**Homo sapiens MRPL40 – Large ribosomal subunit protein mL40 (entries 1 to 299 of 598)**

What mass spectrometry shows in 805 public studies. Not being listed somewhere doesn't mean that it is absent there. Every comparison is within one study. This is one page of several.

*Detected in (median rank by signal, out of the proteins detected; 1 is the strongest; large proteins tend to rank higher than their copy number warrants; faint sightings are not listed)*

- gingival fibroblasts (Homo sapiens with Human alphaherpesvirus 1) — rank 440 of 5200 (1 study)
- colon cancer cells — rank 830 of 6100 (1 study)
- NCI-H660 cells — rank 1200 of 9500 (1 study)
- chorionic villus — rank 340 of 680 (1 study)
- A375R cells — rank 1000 of 5600 (1 study)
- prostate cancer organoids — rank 1300 of 7100 (1 study)
- H441 cells — rank 1300 of 7600 (3 studies, 1200 to 1800)
- iPSC-derived endothelial cells — rank 1300 of 6700 (1 study)
- HEK293 Flp-In cells — rank 1400 of 8400 (1 study)
- Hep3B2.1-7 cells — rank 1300 of 6600 (1 study)
- pericytes (Homo sapiens with Severe acute respiratory syndrome coronavirus 2) — rank 1300 of 6500 (1 study)
- colon goblet cells — rank 1300 of 6800 (1 study)
- pericytes (Homo sapiens with Human immunodeficiency virus 1 with Severe acute respiratory syndrome coronavirus 2) — rank 1300 of 6500 (1 study)
- MelJuSo cells — rank 1400 of 6700 (1 study)
- Flp-In 293 cells — rank 1500 of 7700 (1 study)
- transplanted colon organoids — rank 1200 of 4700 (1 study)
- HSC-6 cells — rank 980 of 3200 (1 study)
- NBL-S cells — rank 1100 of 3900 (1 study)
- EBC-1 cells — rank 1200 of 5000 (2 studies, 1100 to 1400)
- prostate cancer cells — rank 1600 of 8400 (2 studies, 1000 to 2300)
- colon organoids — rank 1600 of 7500 (1 study)
- AsPC-1 cells — rank 1500 of 6700 (1 study)
- KM12 cells — rank 1500 of 6700 (1 study)
- MAST109 cells — rank 1700 of 8700 (1 study)
- stem cell-derived islets — rank 1300 of 4700 (1 study)
- KCNR cells — rank 1800 of 8700 (1 study)
- N/TERT-1 keratinocytes — rank 1600 of 6900 (1 study)
- MEG-01 cells — rank 1600 of 7300 (2 studies, 1400 to 1900)
- LNCaP cells — rank 1500 of 6100 (6 studies, 810 to 3000)
- HepG2 cells — rank 1500 of 6200 (19 studies, middle half 1300 to 2100)
- proximal tubular epithelial cells — rank 1500 of 6400 (1 study)
- colorectal cancer organoids — rank 1600 of 6200 (3 studies, 1300 to 2200)
- SK-MEL-239 cells — rank 1400 of 4700 (1 study)
- Calu-3 cells — rank 1700 of 7400 (2 studies, 1400 to 2000)
- glioblastoma primary cells — rank 1100 of 3200 (1 study)
- SU.86.86 cells — rank 1800 of 7900 (1 study)
- bone marrow plasma cells — rank 1300 of 3900 (1 study)
- 293T cells — rank 1800 of 7600 (1 study)
- Mast97 cells — rank 1900 of 8700 (1 study)
- 293T cells (Homo sapiens with Severe acute respiratory syndrome coronavirus 2) — rank 1800 of 7600 (1 study)
- SNU-423 cells — rank 1700 of 6600 (1 study)
- LS174T cells — rank 1600 of 6000 (1 study)
- HL-60 cells — rank 1600 of 5400 (3 studies, 960 to 2400)
- OV231 cells — rank 1800 of 7200 (1 study)
- RC-K8 cells — rank 1900 of 7800 (1 study)
- TT cells — rank 2000 of 8100 (1 study)
- pericytes — rank 1800 of 6500 (1 study)
- pancreatic islets — rank 1800 of 6900 (1 study)
- T-REx-293 cells — rank 1900 of 7100 (2 studies, 1100 to 2600)
- KYSE-270 cells — rank 2000 of 8300 (1 study)
- HMC3 cells — rank 2000 of 8100 (2 studies)
- NLF cells — rank 1300 of 3600 (1 study)
- gastric cancer cell lines — rank 1900 of 7500 (1 study)
- Huh7 cells (Homo sapiens with MERS coronavirus) — rank 1900 of 6900 (1 study)
- dermal fibroblasts — rank 1700 of 5900 (5 studies, 1200 to 2300)
- SK-N-BE(2) cells — rank 1900 of 6600 (2 studies, 1400 to 2400)
- dermal microvascular endothelial cells — rank 1900 of 6700 (2 studies, 1500 to 2200)
- jejunal enterocytes — rank 1800 of 6200 (1 study)
- SCC-25 cells — rank 1300 of 3300 (1 study)
- hepatocyte-like cells — rank 1400 of 3300 (1 study)
- Huh7 xenograft tumor (Homo sapiens with Mus musculus) — rank 1600 of 4400 (1 study)
- NUGC-4 cells — rank 1100 of 2300 (1 study)
- BE(2)-C cells — rank 1800 of 5400 (2 studies, 1100 to 2400)
- U2OS cells — rank 1900 of 6400 (15 studies, middle half 1600 to 2500)
- iPSC-derived cardiomyocytes — rank 1900 of 6300 (4 studies, 1500 to 2900)
- OKF6/TERT1 cells — rank 1600 of 4100 (1 study)
- embryonic stem cells — rank 2200 of 8100 (4 studies, 1800 to 4200)
- 1411H cells — rank 1100 of 2100 (1 study)
- aortic smooth muscle cells — rank 1800 of 5300 (1 study)
- AMO-1 cells — rank 1500 of 3900 (2 studies, 1300 to 1700)
- brain — rank 1800 of 5500 (2 studies, 850 to 2800)
- leukemic stem/progenitor cells — rank 2200 of 7800 (1 study)
- MV4-11 cells — rank 2000 of 6300 (6 studies, 1300 to 3300)
- HK-2 cells — rank 1700 of 4600 (2 studies, 1200 to 2200)
- heart left ventricle — rank 2000 of 6800 (2 studies, 1700 to 2400)
- PC-3 cells — rank 2200 of 7500 (5 studies, 1300 to 3300)
- fibroblasts (Homo sapiens with Human betaherpesvirus 5) — rank 2100 of 6900 (1 study)
- iPSC-derived neurons — rank 2200 of 7500 (4 studies, 1700 to 3700)
- SiHa cells (Homo sapiens with Human papillomavirus type 16) — rank 1600 of 3900 (1 study)
- Huh7 cells — rank 2200 of 7400 (9 studies, middle half 1800 to 2500)
- NCI-H292 cells — rank 2000 of 6000 (1 study)
- Panc-1 cells — rank 2200 of 7200 (4 studies, 1300 to 3100)
- adrenal gland — rank 1800 of 4900 (2 studies, 1400 to 2300)
- prostate tumor orthograft (Homo sapiens with Mus musculus) — rank 1400 of 3000 (1 study)
- jejunal mucosa — rank 2100 of 6400 (1 study)
- MRC-5 cells — rank 2000 of 5900 (1 study)
- HEK293A cells — rank 1700 of 4400 (1 study)
- double-positive cells — rank 2000 of 5800 (1 study)
- lung tumor — rank 2100 of 6800 (2 studies, 1700 to 2600)
- MRC-5 cells (Homo sapiens with Simian adenovirus Y25 with Severe acute respiratory syndrome coronavirus 2) — rank 2000 of 5900 (1 study)
- HepAD38 cells — rank 1700 of 4400 (1 study)
- skin tumor — rank 2100 of 6500 (1 study)
- low-grade serous ovarian carcinoma cell lines — rank 1900 of 5500 (1 study)
- teratoma — rank 1500 of 3400 (1 study)
- SNU-C5 cells (Homo sapiens with Escherichia coli) — rank 2500 of 9100 (1 study)
- cardiac organoids — rank 1900 of 5200 (2 studies, 1300 to 2500)
- mobilized peripheral blood CD34+ cells — rank 2400 of 8300 (1 study)
- monocyte-derived macrophages — rank 2100 of 6300 (2 studies, 1600 to 2600)
- HT-29 cells — rank 2400 of 8300 (4 studies, 1500 to 3500)
- luminal progenitor cells — rank 2000 of 5800 (1 study)
- A431 cells — rank 2400 of 7900 (3 studies, 1400 to 3300)
- U-87 MG cells — rank 2300 of 7400 (3 studies, 2000 to 3000)
- BEAS-2B cells — rank 1300 of 2500 (1 study)
- OMM2.5 cells — rank 1500 of 3400 (1 study)
- neurons — rank 2000 of 5800 (1 study)
- HPAC cells — rank 2100 of 6100 (1 study)
- hTERT RPE-1 cells — rank 2400 of 7800 (2 studies, 2100 to 2700)
- MCF10A cells — rank 2100 of 6300 (7 studies, 1100 to 2500)
- pancreatic cancer cells — rank 2100 of 6300 (3 studies, 1100 to 4500)
- PSN1 cells — rank 2500 of 8900 (1 study)
- astrocytes (Homo sapiens with Human immunodeficiency virus 1 with Severe acute respiratory syndrome coronavirus 2) — rank 2000 of 5600 (1 study)
- SNU-C5 cells — rank 2400 of 8000 (1 study)
- HD-MB03 cells — rank 1800 of 4300 (2 studies, 1000 to 2500)
- RH36 cells — rank 1800 of 4300 (1 study)
- MDA-MB-436 cells — rank 1100 of 1600 (1 study)
- JHOC-5 cells — rank 2300 of 6900 (2 studies, 1600 to 2900)
- MOLM-13 cells — rank 2100 of 5800 (3 studies, 1000 to 3600)
- CD4+ T cells — rank 2400 of 7700 (2 studies, 2000 to 2800)
- aortic endothelial cells — rank 2600 of 8600 (1 study)
- HCT116 cells — rank 2100 of 6000 (25 studies, middle half 1800 to 2500)
- hepatic progenitor cells — rank 1600 of 3400 (1 study)
- mammary epithelial and breast cancer cell lines — rank 1800 of 4300 (1 study)
- ChiPS4 cells — rank 1700 of 3900 (1 study)
- trophectoderm stem cells — rank 1500 of 3000 (1 study)
- SH-SY5Y cells — rank 2400 of 7500 (13 studies, middle half 1500 to 3400)
- Kasumi-1 cells — rank 1900 of 4500 (1 study)
- SaOS-2 cells — rank 2100 of 5400 (2 studies, 760 to 3400)
- Expi293F cells — rank 1600 of 3400 (1 study)
- A549 cells — rank 2300 of 6500 (24 studies, middle half 1700 to 2800)
- Calu-3 cells (Homo sapiens with Severe acute respiratory syndrome coronavirus 2) — rank 2400 of 7400 (3 studies, 1400 to 2500)
- hematopoietic stem cells — rank 1700 of 3500 (1 study)
- K562 cells — rank 2200 of 6200 (19 studies, middle half 1800 to 2700)
- heart — rank 1800 of 4200 (3 studies, 890 to 2000)
- DLD-1 cells — rank 2700 of 8900 (3 studies, 1900 to 3200)
- neural progenitor cells — rank 2400 of 7300 (3 studies, 1800 to 3800)
- lung endothelial cells — rank 2600 of 8500 (1 study)
- RPMI-8226 cells — rank 2200 of 6200 (2 studies, 2100 to 2400)
- left ventricle — rank 2000 of 5000 (5 studies, 1800 to 2200)
- Huh7 cells (Homo sapiens with Severe acute respiratory syndrome coronavirus 2) — rank 2200 of 5900 (2 studies, 1800 to 2600)
- CuFi-5 cells — rank 1700 of 3700 (1 study)
- cancer cell lines — rank 2400 of 6900 (2 studies, 1400 to 3400)
- Panc 10.05 cells — rank 2100 of 5500 (1 study)
- SK-MEL-28 cells — rank 2400 of 7000 (2 studies, 1900 to 2900)
- HAP1 cells — rank 2400 of 7100 (10 studies, middle half 2100 to 3000)
- MCF-7 cells — rank 2300 of 6400 (21 studies, middle half 2200 to 3100)
- KMS-34 cells — rank 2000 of 4700 (1 study)
- jejunal enteroids — rank 2400 of 6700 (1 study)
- kidney endothelial cells — rank 2700 of 8500 (1 study)
- HEK293 cells — rank 2400 of 6800 (37 studies, middle half 1600 to 3100)
- HCA2 fibroblasts — rank 1300 of 2000 (1 study)
- A549 cells (Homo sapiens with Severe acute respiratory syndrome coronavirus 2) — rank 2200 of 6000 (2 studies, 1300 to 3200)
- MM.1S cells — rank 2200 of 5600 (8 studies, middle half 1600 to 2700)
- BT-474 cells — rank 2300 of 6100 (3 studies, 1300 to 3400)
- 1BR3-hTERT cells — rank 2500 of 7400 (1 study)
- SK-MEL-2 cells — rank 2400 of 6600 (1 study)
- brain endothelial cells — rank 2700 of 8500 (1 study)
- breast tumor — rank 2200 of 5700 (2 studies, 1200 to 3200)
- B-ALL cells — rank 1200 of 1800 (1 study)
- RD cells — rank 2600 of 7700 (2 studies, 2200 to 2900)
- HEK293T cells — rank 2200 of 5500 (38 studies, middle half 1500 to 2700)
- astrocytes (Homo sapiens with Severe acute respiratory syndrome coronavirus 2) — rank 2200 of 5600 (1 study)
- valve interstitial cells — rank 2600 of 7600 (1 study)
- TIG-3 cells — rank 2400 of 6700 (1 study)
- SUM159PT cells — rank 1900 of 4300 (2 studies, 790 to 3100)
- AC16 cells — rank 2400 of 6500 (2 studies, 1200 to 3600)
- LUHMES cells — rank 2100 of 4700 (2 studies, 2000 to 2100)
- NUGC cells — rank 1400 of 2200 (1 study)
- SW480 cells — rank 2600 of 7400 (6 studies, 1500 to 4800)
- intestinal epithelial cell monolayers — rank 2200 of 5500 (1 study)
- 22Rv1 cells — rank 2200 of 5600 (6 studies, 1800 to 3600)
- PEO1 cells — rank 2400 of 6300 (1 study)
- neural stem cells — rank 2800 of 8400 (2 studies, 2300 to 3200)
- coronary artery endothelial cells — rank 2100 of 4700 (3 studies, 1600 to 2100)
- HFFF2 cells — rank 2500 of 6700 (1 study)
- OVCAR-3 cells — rank 2800 of 8700 (2 studies, 2600 to 3100)
- imBMEP-A cells — rank 1800 of 3500 (1 study)
- LX-2 cells — rank 2600 of 7300 (2 studies, 1600 to 3600)
- RERF-LC-KJ cells — rank 1700 of 3300 (1 study)
- A549 cells (Homo sapiens with Influenza A virus) — rank 2600 of 7100 (4 studies, 1500 to 2800)
- A549 cells (Homo sapiens with Influenza B virus) — rank 2200 of 5300 (1 study)
- LS180 cells — rank 3200 of 11000 (1 study)
- myocardium — rank 2400 of 6000 (1 study)
- A549 cells (Homo sapiens with Human adenovirus C serotype 5) — rank 2300 of 5600 (1 study)
- NB1 cells — rank 2900 of 8300 (2 studies, 1700 to 4000)
- WM239A cells — rank 2600 of 7200 (1 study)
- Hs 578T cells — rank 2400 of 5600 (2 studies, 1800 to 2900)
- SKOV3-IP1 cells — rank 2500 of 6300 (1 study)
- skeletal muscle — rank 2000 of 4200 (3 studies, 1900 to 2200)
- VCaP cells — rank 2500 of 6300 (2 studies, 1200 to 3800)
- A549-ACE2 cells — rank 2400 of 5700 (3 studies, 2000 to 3100)
- MDA-MB-468 cells — rank 2600 of 6700 (3 studies, 2000 to 5000)
- NCI-H23 cells — rank 2500 of 6100 (2 studies, 2200 to 2700)
- Caco-2 cells — rank 2400 of 5900 (2 studies, 2000 to 2800)
- A549-ACE2 cells (Homo sapiens with Severe acute respiratory syndrome coronavirus 2) — rank 2400 of 5700 (3 studies, 2100 to 2800)
- HSMM-C3 cells — rank 2100 of 4100 (1 study)
- cerebral organoids — rank 2600 of 6800 (3 studies, 2400 to 2800)
- pancreatic cancer cell lines — rank 1900 of 3500 (1 study)
- skin fibroblasts — rank 2400 of 5700 (3 studies, 350 to 3000)
- GAMG cells — rank 2700 of 7000 (2 studies, 2300 to 3200)
- Ishikawa cells — rank 2400 of 5400 (2 studies, 2000 to 2700)
- A375 cells — rank 2500 of 6000 (12 studies, middle half 2300 to 3300)
- SW480 and SW620 cells — rank 2000 of 3700 (1 study)
- QBI-293 cells — rank 2700 of 7000 (1 study)
- NCI-H929 cells — rank 3000 of 8500 (1 study)
- MKN45 cells — rank 1600 of 2400 (1 study)
- iPSC-derived astrocytes — rank 2700 of 6800 (4 studies, 2600 to 3800)
- bile duct — rank 2200 of 4600 (1 study)
- liver metastasis — rank 2700 of 7000 (1 study)
- intestine — rank 1700 of 2600 (1 study)
- blood outgrowth endothelial cells — rank 3000 of 8300 (1 study)
- liver endothelial cells — rank 3000 of 8400 (1 study)
- acute myeloid leukemia cells — rank 2200 of 4300 (1 study)
- cancer-associated fibroblasts — rank 2700 of 6700 (2 studies, 1800 to 3600)
- AC16 cells (Homo sapiens with Severe acute respiratory syndrome coronavirus 2) — rank 2200 of 4400 (1 study)
- H1299 cells — rank 2900 of 7500 (2 studies, 2500 to 3200)
- intermediate monocytes — rank 2100 of 4100 (1 study)
- cardiac endothelial cells — rank 3000 of 8400 (1 study)
- monocytes — rank 2100 of 3900 (1 study)
- SW620 cells — rank 2700 of 6500 (5 studies, 1300 to 3700)
- JJN-3 cells — rank 3000 of 8400 (1 study)
- limbal epithelial stem cells — rank 2100 of 4100 (1 study)
- A549-hACE2 cells — rank 2700 of 6700 (1 study)
- anterior lens capsule — rank 2500 of 5500 (1 study)
- SQ20B cells — rank 1900 of 3200 (1 study)
- keratinocytes — rank 2200 of 4300 (3 studies, 1400 to 2600)
- HMy2.C1R cells — rank 3000 of 7700 (1 study)
- endothelial colony forming cells — rank 3100 of 8300 (1 study)
- HaCaT cells — rank 2600 of 5800 (5 studies, 1100 to 4000)
- MDA-MB-231 cells — rank 2400 of 5100 (21 studies, middle half 2000 to 3000)
- cultured cancer cells — rank 3100 of 8300 (1 study)
- hCMEC/D3 cells — rank 2500 of 5500 (2 studies, 1100 to 3900)
- T2 cells — rank 2300 of 4700 (1 study)
- HEL cells — rank 2500 of 5500 (1 study)
- BLM cells — rank 3000 of 7700 (1 study)
- THP-1 cells — rank 2700 of 6100 (10 studies, middle half 2500 to 3200)
- trophectoderm-like cells — rank 3200 of 8600 (1 study)
- CaOV3 cells — rank 2400 of 5000 (1 study)
- BT-20 cells — rank 3100 of 8100 (1 study)
- pancreatic neuroendocrine neoplasm — rank 2900 of 7000 (1 study)
- AML cells — rank 2600 of 5800 (4 studies, 1800 to 2900)
- right atrium — rank 2500 of 5200 (2 studies, 2200 to 2800)
- SK-MEL-147 cells — rank 3100 of 8000 (1 study)
- NCI-H2030 cells — rank 2700 of 6200 (1 study)
- A549-hACE2 cells (Homo sapiens with Severe acute respiratory syndrome coronavirus 2) — rank 2800 of 6700 (1 study)
- SW1710 cells — rank 1700 of 2500 (1 study)
- SW1463 cells — rank 3200 of 8600 (1 study)
- MCF7 and T47D cells — rank 3000 of 7400 (1 study)
- H4 cells — rank 2500 of 5100 (1 study)
- exocrine pancreas — rank 2600 of 5800 (2 studies, 2600 to 2700)
- MD55A3 cells — rank 3000 of 7700 (1 study)
- alveolar type 2 epithelial cells — rank 1800 of 2600 (1 study)
- kidney — rank 2000 of 3400 (4 studies, 1700 to 2600)
- lung — rank 3000 of 7300 (4 studies, 2500 to 5600)
- HUVEC — rank 2800 of 6500 (5 studies, 1300 to 3200)
- microglia — rank 3000 of 7200 (1 study)
- 1321N1 cells — rank 3600 of 11000 (1 study)
- HFFF2 cells (Homo sapiens with Human betaherpesvirus 5) — rank 2900 of 6800 (1 study)
- BT40 cells — rank 2400 of 4600 (1 study)
- mesangial cells — rank 2900 of 6800 (1 study)
- RPE1 cells — rank 2500 of 5100 (2 studies, 2400 to 2600)
- AML blasts — rank 2700 of 5800 (2 studies, 2200 to 3100)
- SK-N-BE(2) cells (Homo sapiens with Human alphaherpesvirus 3) — rank 2600 of 5600 (1 study)
- fibroblasts — rank 2900 of 6800 (5 studies, 2400 to 4500)
- lymphoma cell lines — rank 3400 of 9100 (1 study)
- iPSC-derived neuronal cells — rank 3100 of 7600 (1 study)
- astrocytes — rank 2400 of 4800 (2 studies, 2300 to 2500)
- A2780 cells — rank 2800 of 6100 (4 studies, 1400 to 3600)
- Ramos cells — rank 2400 of 4500 (5 studies, 1600 to 2700)
- LP-1 cells — rank 3200 of 8100 (1 study)
- H1975 cells — rank 1900 of 3000 (1 study)
- HT-1080 cells — rank 2900 of 6600 (4 studies, 1700 to 3700)
- fibroblasts (Homo sapiens with human cytomegalovirus) — rank 2900 of 6600 (1 study)
- CD34+ hematopoietic stem/progenitor cells — rank 3000 of 7000 (1 study)
- craniopharyngioma — rank 2600 of 5300 (1 study)
- 451Lu cells — rank 2200 of 4000 (1 study)
- iPSC-derived cardiac cells — rank 3000 of 6800 (1 study)
- MIA PaCa-2 cells — rank 2700 of 5600 (8 studies, middle half 2300 to 3100)
- melanoma — rank 3100 of 7300 (1 study)
- NCI-H1975 cells — rank 3200 of 7900 (1 study)
- interventricular septum — rank 2700 of 5400 (1 study)
- OCI-AML3 cells — rank 2600 of 5200 (2 studies, 1700 to 3500)
- LS1034 cells — rank 3200 of 7900 (1 study)
- HFFF-TERT fibroblasts (Homo sapiens with human cytomegalovirus) — rank 3100 of 7300 (1 study)
- Huh7 cells (Homo sapiens with SARS coronavirus) — rank 2900 of 6500 (1 study)
- skin organoid epidermis — rank 3000 of 7100 (1 study)
- C3A cells — rank 2100 of 3400 (1 study)
- A-498 cells — rank 3100 of 7400 (1 study)
- kidney tubulointerstitium — rank 3000 of 6800 (1 study)
- pluripotent stem cells — rank 2700 of 5600 (1 study)
- LGG275 astrocytoma cells — rank 2700 of 5300 (1 study)
- cultured breast cell line — rank 3000 of 6900 (1 study)
- A1847 cells — rank 2400 of 4400 (1 study)
- GP2d cells — rank 2900 of 6200 (1 study)
- Merkel cell carcinoma xenograft tumor (Homo sapiens with Mus musculus) — rank 3800 of 11000 (1 study)
- H460 cells — rank 2500 of 4800 (2 studies, 1500 to 3600)
- enteroids — rank 2900 of 6300 (1 study)
- A549 cells (Homo sapiens with Simian adenovirus Y25 with Severe acute respiratory syndrome coronavirus 2) — rank 3000 of 6400 (1 study)
- BeWo b30 cells — rank 2300 of 4000 (1 study)
- SeAx cells — rank 2200 of 3500 (1 study)